Sla2p (SLA2), Candida albicans

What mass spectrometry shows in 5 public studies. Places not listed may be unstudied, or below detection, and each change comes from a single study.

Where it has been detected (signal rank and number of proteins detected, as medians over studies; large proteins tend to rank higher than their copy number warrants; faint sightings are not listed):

• cultured cells	no. 520 of 3600 (3 studies, 510 to 1400)
• bone marrow-derived macrophages (Mus musculus with Candida albicans)	no. 2500 of 9300 (1 study)

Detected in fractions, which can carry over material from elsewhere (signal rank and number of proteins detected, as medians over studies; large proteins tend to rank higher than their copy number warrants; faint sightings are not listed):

• cultured cells, mitochondria	no. 260 of 2000 (1 study)